## Fjoh_2191, Peptidyl-prolyl cis-trans isomerase in Flavobacterium johnsoniae [A5FHU6]

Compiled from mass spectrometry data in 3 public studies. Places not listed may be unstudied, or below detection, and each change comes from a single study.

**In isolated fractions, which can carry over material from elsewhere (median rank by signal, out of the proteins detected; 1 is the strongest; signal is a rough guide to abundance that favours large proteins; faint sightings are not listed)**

cultured cells, soluble fraction  #120 of 2400 (1 study)
cultured cells, outer membrane  #140 of 1800 (1 study)
cultured cells, culture medium  #150 of 1200 (1 study)
cultured cells, membranes  #310 of 1600 (1 study)